**Gallus gallus CEP192 Uncharacterized protein**

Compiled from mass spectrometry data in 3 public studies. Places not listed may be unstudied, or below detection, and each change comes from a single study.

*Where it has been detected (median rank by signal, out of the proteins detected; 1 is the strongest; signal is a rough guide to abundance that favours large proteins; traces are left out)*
• bursa of Fabricius (Gallus gallus with Reticuloendotheliosis virus)	rank 3000 of 5600 (1 study)
• DT40 cells	rank 4100 of 6100 (1 study)

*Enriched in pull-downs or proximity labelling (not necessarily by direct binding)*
• anti-GFP pull-down of PCM1-GFP vs IgG control pull-down, in STIL knockout cells, in pull-downs of centriolar satellites from sucrose gradient fractions of chicken STIL knockout DT40 cells expressing PCM1-GFP: quantified only in anti-GFP PCM1 (n=4)
• anti-GFP pull-down of PCM1-GFP vs IgG control pull-down, in CEP152 knockout cells, in pull-downs of centriolar satellites from sucrose gradient fractions of chicken CEP152 knockout DT40 cells expressing PCM1-GFP: quantified only in anti-GFP PCM1 (n=3)

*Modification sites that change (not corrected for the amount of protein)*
• S63 phosphorylation (A0A1D5PSP1): diapause (cold storage at 16 °C for about a week) vs fresh, in chicken embryos (blastoderm): 1.4-fold lower (n=3)